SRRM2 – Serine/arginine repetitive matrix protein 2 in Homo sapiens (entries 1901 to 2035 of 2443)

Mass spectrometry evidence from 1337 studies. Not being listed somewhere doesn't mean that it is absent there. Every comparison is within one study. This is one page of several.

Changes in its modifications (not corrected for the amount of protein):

S377 phosphorylation (Q9UQ35): human SW-480 colorectal adenocarcinoma cells | LB-100 (4 µM, 12 h) vs untreated | 1.6× lower (n=4)
S377 phosphorylation (Q9UQ35): human SW837 colorectal cancer cells | MRTX1257 (72 h) vs DMSO | 1.5× higher (n=4)
S377 and/or S398 phosphorylation (Q9UQ35): human retinal pigment epithelial cells | USP7 inhibitor (4 h) vs untreated | 1.4× lower (n=2)
S377 and/or S398 phosphorylation (Q9UQ35): human retinal pigment epithelial cells | okadaic acid vs untreated | 1.5× lower (n=3)
S387 phosphorylation (Q9UQ35): human 59M ovarian cancer cells | CT45 siRNA vs control siRNA, carboplatin | quantified only in siCT45 carboplatin (n=4)
S387 phosphorylation (Q9UQ35): human MIA PaCa-2 pancreatic cancer cells | MRTX1257 (24 h) vs DMSO | 2.2× higher (n=4)
S387 phosphorylation (Q9UQ35): human RPE1 epithelial cells | DYRK1B-SFB overexpression (doxycycline, 36 h) vs DYRK1B control line | 1.5× higher (n=2)
S395 phosphorylation (Q9UQ35): human HaCaT cells | 10% serum (10 min) vs untreated | 88× lower (n=4)
S395 phosphorylation (Q9UQ35): human MIA PaCa-2 cells | 10% serum (10 min) vs untreated | 15× lower (n=4)
S395 phosphorylation (Q9UQ35): human SW-480 colorectal adenocarcinoma cells | LB-100 (4 µM, 12 h) vs untreated | 2.3× lower (n=4)
S398 phosphorylation (Q9UQ35): human HCT116 cells | Salmonella infection (30 min) vs uninfected | 1.8× lower (n=3)
S398 phosphorylation (Q9UQ35): human OVCAR5 ovarian cancer cells | cisplatin for 24 h vs untreated, V5 control cells | 1.7× higher (n=4)
S398 phosphorylation (Q9UQ35): human OVCAR5 ovarian cancer cells | cisplatin for 24 h vs untreated, V5-CT45 cells | 2.2× higher (n=4)
S398 phosphorylation (Q9UQ35): human SW-480 colorectal adenocarcinoma cells | LB-100 (4 µM, 12 h) vs untreated | 1.7× lower (n=4)
S404 and/or S408 phosphorylation (Q9UQ35): human foreskin fibroblast HFF-1 cells | monkeypox virus infection (12 h) vs mock | 1.8× higher (n=5)
S408 phosphorylation (Q9UQ35): human PANC-1 pancreatic carcinoma cells | vvDD-IL2 vaccinia virus infection vs mock | 1.3× lower (n=4)
S420 phosphorylation (Q9UQ35): human OVCAR5 ovarian cancer cells | cisplatin for 24 h vs untreated, V5-CT45 cells | 3× higher (n=4)
S420 phosphorylation (Q9UQ35): human PANC-1 pancreatic carcinoma cells | vvDD-IL2 vaccinia virus infection vs mock | 1.6× lower (n=4)
S424 phosphorylation (Q9UQ35): human 5637 bladder cancer cells | hypoxia and glucose deprivation vs normoxia and glucose-replete | 5.5× lower (n=3)
S424 phosphorylation (Q9UQ35): human A549 cells | HBSS starvation (1 h) vs fed DMEM | 2× lower (n=6)
S424 phosphorylation (Q9UQ35): FACS-sorted erythroid cells from in vitro differentiation of human CD34+ hematopoietic stem and progenitor cells | orthochromatic stage vs polychromatophilic stage | 2.3× lower (n=4)
S424 phosphorylation (Q9UQ35): human NCI-H358 lung cancer cells | MRTX1257 (24 h) vs DMSO | 1.8× lower (n=4)
S424 phosphorylation (Q9UQ35): human foreskin fibroblast HFF-1 cells | monkeypox virus infection (24 h) vs mock | 2× lower (n=5)
S424 phosphorylation (Q9UQ35): human PANC-1 pancreatic carcinoma cells | vvDD-IL2 vaccinia virus infection vs mock | 1.4× lower (n=4)
S424 phosphorylation (Q9UQ35): human pluripotent stem cells differentiating into cerebral organoids | 4 days vs 0 min of differentiation | 1.3× lower (n=4)
S424 phosphorylation (Q9UQ35): human pluripotent stem cells differentiating into cerebral organoids | 8 days vs 0 min of differentiation | 1.5× lower (n=4)
S431 phosphorylation (Q9UQ35): human 59M ovarian cancer cells | CT45 siRNA vs control siRNA, carboplatin | quantified only in siCT45 carboplatin (n=4)
S435 phosphorylation (Q9UQ35): human cardiac myocytes (HCM) in culture | 10% serum (10 min) vs untreated | 26× higher (n=4)
S435 phosphorylation (Q9UQ35): human foreskin fibroblast HFF-1 cells | monkeypox virus infection (24 h) vs mock | 2.3× lower (n=5)
S435 phosphorylation (Q9UQ35): human ML-1 cells | 10% serum (10 min) vs untreated | 2.2× lower (n=4)
S435 phosphorylation (Q9UQ35): human skin-derived mast cells cultured from skin | SCF (8 min) vs untreated | 2.3× lower (n=3)
S435 phosphorylation (Q9UQ35): human skin-derived mast cells cultured from foreskin tissue | SCF (8 min) vs untreated | 2.3× lower (n=3)
S435 and/or S436 and/or S437 phosphorylation (Q9UQ35): human retinal pigment epithelial cells | okadaic acid vs untreated | 1.3× lower (n=3)
S436 phosphorylation (Q9UQ35): human OVCAR5 ovarian cancer cells | cisplatin for 24 h vs untreated, V5-CT45 cells | 2.8× higher (n=4)
S437 phosphorylation (Q9UQ35): human DLD-1 cells | 10% serum (10 min) vs untreated | 2× lower (n=4)
S437 phosphorylation (Q9UQ35): human OVCAR5 ovarian cancer cells | cisplatin for 24 h vs untreated, V5-CT45 cells | 3.3× higher (n=4)
S437 phosphorylation (Q9UQ35): differentiated human SGBS adipocytes at day 12 | 2 µM rosiglitazone vs solvent control | 2.2× lower (n=4)
S437 phosphorylation (Q9UQ35): human SW-480 colorectal adenocarcinoma cells | LB-100 (4 µM, 12 h) vs untreated | 2.1× lower (n=4)
S440 phosphorylation (Q9UQ35): human 59M ovarian cancer cells | CT45 siRNA vs control siRNA, untreated | 1.9× higher (n=4)
S440 phosphorylation (Q9UQ35): human NCI-H358 lung cancer cells | MRTX1257 (72 h) vs DMSO | 1.9× higher (n=4)
S440 phosphorylation (Q9UQ35): human HCT116 cells | Salmonella infection (30 min) vs uninfected | 2.1× lower (n=3)
S440 phosphorylation (Q9UQ35): human Jurkat T cells | activation for 6 h vs unstimulated | 1.9× higher (n=3)
S440 phosphorylation (Q9UQ35): human pluripotent stem cells differentiating into cerebral organoids | 4 days vs 0 min of differentiation | 1.4× lower (n=4)
S440 phosphorylation (Q9UQ35): human pluripotent stem cells differentiating into cerebral organoids | 8 days vs 0 min of differentiation | 1.6× lower (n=4)
S440 phosphorylation (Q9UQ35): human SW837 colorectal cancer cells | MRTX1257 (72 h) vs DMSO | 1.7× higher (n=4)
S454 phosphorylation (Q9UQ35): human 59M ovarian cancer cells | CT45 siRNA vs control siRNA, untreated | 1.8× higher (n=4)
S454 phosphorylation (Q9UQ35): human OVCAR5 ovarian cancer cells | cisplatin for 24 h vs untreated, V5-CT45 cells | 2.3× higher (n=4)
S454 phosphorylation (Q9UQ35): human retinal pigment epithelial cells | okadaic acid vs untreated | 1.4× lower (n=3)
S454 phosphorylation (Q9UQ35): human RPE1 epithelial cells | DYRK1B-SFB overexpression (doxycycline, 36 h) vs DYRK1B control line | 1.4× lower (n=2)
S454 phosphorylation (Q9UQ35): human SW-480 colorectal adenocarcinoma cells | LB-100 (4 µM, 12 h) vs untreated | 1.6× lower (n=4)
S455 phosphorylation (Q9UQ35): human 59M ovarian cancer cells | CT45 siRNA vs control siRNA, untreated | 3× higher (n=4)
S455 phosphorylation (Q9UQ35): human NCI-H358 lung cancer cells | MRTX1257 (72 h) vs DMSO | 1.6× higher (n=4)
S455 phosphorylation (Q9UQ35): human HCT116 cells | Salmonella infection (30 min) vs uninfected | 1.7× lower (n=3)
S455 phosphorylation (Q9UQ35): human retinal pigment epithelial cells | USP7 inhibitor (2 h) vs untreated | 1.3× lower (n=3)
S455 phosphorylation (Q9UQ35): human retinal pigment epithelial cells | okadaic acid vs untreated | 1.6× lower (n=3)
S455 phosphorylation (Q9UQ35): human RPE-1 retinal pigment epithelial cells | DYRK1A(WT)-SFB overexpression vs parental | 1.3× higher (n=4)
S455 phosphorylation (Q9UQ35): human pluripotent stem cells differentiating into cerebral organoids | 4 days vs 0 min of differentiation | 1.3× lower (n=4)
S455 phosphorylation (Q9UQ35): human pluripotent stem cells differentiating into cerebral organoids | 8 days vs 0 min of differentiation | 1.4× lower (n=4)
S455 phosphorylation (Q9UQ35): human SW837 colorectal cancer cells | MRTX1257 (24 h) vs DMSO | 1.6× higher (n=4)
S455 phosphorylation (Q9UQ35): human SW837 colorectal cancer cells | MRTX1257 (72 h) vs DMSO | 3.2× higher (n=4)
S456 phosphorylation (Q9UQ35): human 59M ovarian cancer cells | carboplatin vs untreated, control siRNA | 2.2× lower (n=4)
S456 phosphorylation (Q9UQ35): human HCT116 cells | Salmonella infection (30 min) vs uninfected | 1.7× lower (n=3)
S456 phosphorylation (Q9UQ35): human retinal pigment epithelial cells | okadaic acid vs untreated | 1.4× lower (n=3)
S456 phosphorylation (Q9UQ35): human skin-derived mast cells cultured from skin | SCF (8 min) vs untreated | 2.1× higher (n=3)
S456 phosphorylation (Q9UQ35): human skin-derived mast cells cultured from skin | SCF (30 min) vs untreated | 1.9× higher (n=3)
S456 phosphorylation (Q9UQ35): human skin-derived mast cells cultured from foreskin tissue | SCF (8 min) vs untreated | 2.1× higher (n=3)
S456 phosphorylation (Q9UQ35): human skin-derived mast cells cultured from foreskin tissue | SCF (30 min) vs untreated | 1.9× higher (n=3)
S456 phosphorylation (Q9UQ35): human pluripotent stem cells differentiating into cerebral organoids | 4 days vs 0 min of differentiation | 1.3× lower (n=4)
S456 phosphorylation (Q9UQ35): human pluripotent stem cells differentiating into cerebral organoids | 8 days vs 0 min of differentiation | 1.4× lower (n=4)
S456 phosphorylation (Q9UQ35): human SW837 colorectal cancer cells | MRTX1257 (72 h) vs DMSO | 2× higher (n=4)
S472 and/or S474 phosphorylation (Q9UQ35): human 59M ovarian cancer cells | CT45 siRNA vs control siRNA, untreated | 2.2× higher (n=4)
S472 and/or S474 phosphorylation (Q9UQ35): human Jurkat T cells | activation for 15 min vs unstimulated | 2× lower (n=3)
S472 and/or S474 phosphorylation (Q9UQ35): human Jurkat T cells | activation for 6 h vs unstimulated | 2.4× lower (n=3)
S472 and/or S474 phosphorylation (Q9UQ35): human Jurkat T cells | activation for 18 h vs unstimulated | 3.5× lower (n=3)
S472 and/or S474 phosphorylation (Q9UQ35): human U2OS cells | thapsigargin with PERK inhibitor (2 h) vs thapsigargin alone (1 h) | 7.3× lower (n=4)
S472 and/or S474 and/or T476 phosphorylation (Q9UQ35): human foreskin fibroblast HFF-1 cells | monkeypox virus infection (12 h) vs mock | 2.3× lower (n=5)
S472 and/or S474 and/or T476 phosphorylation (Q9UQ35): human foreskin fibroblast HFF-1 cells | monkeypox virus infection (24 h) vs mock | 1.6× higher (n=5)
S474 phosphorylation (Q9UQ35): human pluripotent stem cells differentiating into cerebral organoids | 8 days vs 0 min of differentiation | 1.5× lower (n=4)
S484 phosphorylation (Q9UQ35): human Jurkat T cells | activation for 6 h vs unstimulated | 2.7× higher (n=3)
S484 phosphorylation (Q9UQ35): human retinal pigment epithelial cells | okadaic acid vs untreated | 1.3× lower (n=3)
S486 phosphorylation (Q9UQ35): human Jurkat T cells | activation for 6 h vs unstimulated | 2.3× higher (n=3)
S486 phosphorylation (Q9UQ35): human MIA PaCa-2 pancreatic cancer cells | MRTX1257 (24 h) vs DMSO | 1.6× higher (n=4)
S486 phosphorylation (Q9UQ35): human retinal pigment epithelial cells | okadaic acid vs untreated | 1.3× lower (n=3)
S486 phosphorylation (Q9UQ35): human pluripotent stem cells differentiating into cerebral organoids | 4 days vs 0 min of differentiation | 1.4× lower (n=4)
S486 phosphorylation (Q9UQ35): human pluripotent stem cells differentiating into cerebral organoids | 8 days vs 0 min of differentiation | 1.4× lower (n=4)
S486 phosphorylation (Q9UQ35): human SW837 colorectal cancer cells | MRTX1257 (24 h) vs DMSO | 2× higher (n=4)
S486 phosphorylation (Q9UQ35): human SW837 colorectal cancer cells | MRTX1257 (72 h) vs DMSO | 3.2× higher (n=4)
S506 phosphorylation (Q9UQ35): human cardiac myocytes (HCM) in culture | 10% serum (10 min) vs untreated | 1.8× lower (n=4)
S506 phosphorylation (Q9UQ35): human DLD-1 cells | 10% serum (10 min) vs untreated | 1.9× lower (n=4)
S506 phosphorylation (Q9UQ35): human HaCaT cells | 10% serum (10 min) vs untreated | 4.4× lower (n=4)
S506 phosphorylation (Q9UQ35): human Jurkat T cells | activation for 6 h vs unstimulated | 6.9× higher (n=3)
S508 phosphorylation (Q9UQ35): human cardiac myocytes (HCM) in culture | 10% serum (10 min) vs untreated | 1.8× lower (n=4)
S508 phosphorylation (Q9UQ35): human DLD-1 cells | 10% serum (10 min) vs untreated | 1.9× lower (n=4)
S508 phosphorylation (Q9UQ35): human HaCaT cells | 10% serum (10 min) vs untreated | 4.4× lower (n=4)
S508 phosphorylation (Q9UQ35): human RPE-1 retinal pigment epithelial cells | kinase-dead DYRK1A(K188R)-SFB vs wild-type DYRK1A-SFB overexpression | 1.5× lower (n=4)
S508 and/or S510 phosphorylation (Q9UQ35): human foreskin fibroblast HFF-1 cells | monkeypox virus infection (24 h) vs mock | 2.2× lower (n=5)
S508 and/or S510 phosphorylation (Q9UQ35): differentiated human SGBS adipocytes at day 12 | 2 µM rosiglitazone vs solvent control | 1.6× higher (n=4)
S508 and/or S510 phosphorylation (Q9UQ35): differentiated human SGBS adipocytes at day 12 vs human SGBS preadipocytes | differentiated adipocytes (solvent) vs preadipocytes | 3× lower (n=4)
S508 and/or S510 phosphorylation (Q9UQ35): human SW837 colorectal cancer cells | MRTX1257 (72 h) vs DMSO | 1.6× higher (n=4)
S510 phosphorylation (Q9UQ35): human cardiac myocytes (HCM) in culture | 10% serum (10 min) vs untreated | 1.8× lower (n=4)
S510 phosphorylation (Q9UQ35): human DLD-1 cells | 10% serum (10 min) vs untreated | 1.9× lower (n=4)
S510 phosphorylation (Q9UQ35): human HaCaT cells | 10% serum (10 min) vs untreated | 4.4× lower (n=4)
S510 phosphorylation (Q9UQ35): human MM.1S multiple myeloma cells | z-VAD-FMK added to carfilzomib vs carfilzomib alone | 7.1× lower (n=3)
S510 phosphorylation (Q9UQ35): human OVCAR-8 ovarian cancer cells | brigatinib (2.5 µM, 1 h) vs untreated | 2× higher (n=3)
S510 phosphorylation (Q9UQ35): human OVCAR-8 ovarian cancer cells | brigatinib (2.5 µM, 24 h) vs untreated | 2.1× higher (n=3)
S510 phosphorylation (Q9UQ35): human PANC-1 pancreatic carcinoma cells | vvDD-IL2 vaccinia virus infection vs mock | 1.8× higher (n=4)
S510 phosphorylation (Q9UQ35): human retinal pigment epithelial cells | okadaic acid vs untreated | 1.4× higher (n=3)
S510 phosphorylation (Q9UQ35): human pluripotent stem cells differentiating into cerebral organoids | 1 day vs 0 min of differentiation | 1.3× lower (n=4)
S510 phosphorylation (Q9UQ35): human pluripotent stem cells differentiating into cerebral organoids | 4 days vs 0 min of differentiation | 1.7× lower (n=4)
S510 phosphorylation (Q9UQ35): human pluripotent stem cells differentiating into cerebral organoids | 8 days vs 0 min of differentiation | 1.6× lower (n=4)
S534 phosphorylation (Q9UQ35): human PANC-1 pancreatic carcinoma cells | vvDD-IL2 vaccinia virus infection vs mock | 1.5× higher (n=4)
S534 and/or S536 phosphorylation (Q9UQ35): human BE(2)-C MYCN-amplified neuroblastoma cells | vincristine vs untreated | 2.4× lower (n=3)
S534 and/or S536 phosphorylation (Q9UQ35): mononuclear cells from acute myeloid leukemia patient blood, snap-frozen | overnight delay vs direct processing, both snap-frozen | 14× lower (n=2)
S534 and/or S536 phosphorylation (Q9UQ35): human retinal pigment epithelial cells | okadaic acid vs untreated | 1.3× lower (n=3)
S536 phosphorylation (Q9UQ35): human PANC-1 pancreatic carcinoma cells | vvDD-IL2 vaccinia virus infection vs mock | 1.5× higher (n=4)
S536 phosphorylation (Q9UQ35): human SW-480 colorectal adenocarcinoma cells | LB-100 (4 µM, 12 h) vs untreated | 1.6× lower (n=4)
S543 phosphorylation (Q9UQ35): human Jurkat T cells | activation for 6 h vs unstimulated | 1.6× lower (n=3)
S543 phosphorylation (Q9UQ35): human Jurkat T cells | activation for 18 h vs unstimulated | 1.6× lower (n=3)
S562 and/or S564 phosphorylation (Q9UQ35): human Jurkat T cells | activation for 15 min vs unstimulated | 2.7× lower (n=3)
S562 and/or S564 phosphorylation (Q9UQ35): human Jurkat T cells | activation for 18 h vs unstimulated | 3.2× lower (n=3)
S562 and/or S564 phosphorylation (Q9UQ35): human PANC-1 pancreatic carcinoma cells | vvDD-IL2 vaccinia virus infection vs mock | 2.1× higher (n=4)
S562 and/or S564 and/or S566 phosphorylation (Q9UQ35): FACS-sorted erythroid cells from in vitro differentiation of human CD34+ hematopoietic stem and progenitor cells | orthochromatic stage vs polychromatophilic stage | 9.9× lower (n=4)
S566 phosphorylation (Q9UQ35): human Jurkat T cells | activation for 15 min vs unstimulated | 2.7× lower (n=3)
S566 phosphorylation (Q9UQ35): human Jurkat T cells | activation for 18 h vs unstimulated | 3.2× lower (n=3)
S566 phosphorylation (Q9UQ35): human PANC-1 pancreatic carcinoma cells | vvDD-IL2 vaccinia virus infection vs mock | 2.1× higher (n=4)
S566 phosphorylation (Q9UQ35): human pluripotent stem cells differentiating into cerebral organoids | 4 days vs 0 min of differentiation | 2.3× lower (n=4)
S575 phosphorylation (Q9UQ35): human Jurkat T cells | activation for 18 h vs unstimulated | 2.9× lower (n=3)
S594 and/or S596 and/or T598 phosphorylation (Q9UQ35): human PANC-1 pancreatic carcinoma cells | vvDD-IL2 vaccinia virus infection vs mock | 2.6× higher (n=4)
S625 and/or T627 and/or S629 phosphorylation (Q9UQ35): human PANC-1 pancreatic carcinoma cells | vvDD-IL2 vaccinia virus infection vs mock | 2.3× higher (n=4)
S704 and/or S706 phosphorylation (Q9UQ35): human MIA PaCa-2 pancreatic cancer cells grown in 3D ultra-low adherence culture | ARS-1620 (6 h) vs DMSO | 15× lower (n=3)
S726 and/or S728 phosphorylation (Q9UQ35): human OVCAR-8 ovarian cancer cells | brigatinib (2.5 µM, 24 h) vs untreated | 1.8× higher (n=3)
S741 phosphorylation (Q9UQ35): human OVCAR-8 ovarian cancer cells | brigatinib (2.5 µM, 24 h) vs untreated | 1.4× higher (n=3)
S745 phosphorylation (Q9UQ35): human OVCAR-8 ovarian cancer cells | brigatinib (2.5 µM, 24 h) vs untreated | 1.9× higher (n=3)
S746 phosphorylation (Q9UQ35): human MIA PaCa-2 pancreatic cancer cells | MRTX1257 (24 h) vs DMSO | 1.9× higher (n=4)
S746 phosphorylation (Q9UQ35): human pluripotent stem cells differentiating into cerebral organoids | 1 day vs 0 min of differentiation | 1.5× lower (n=4)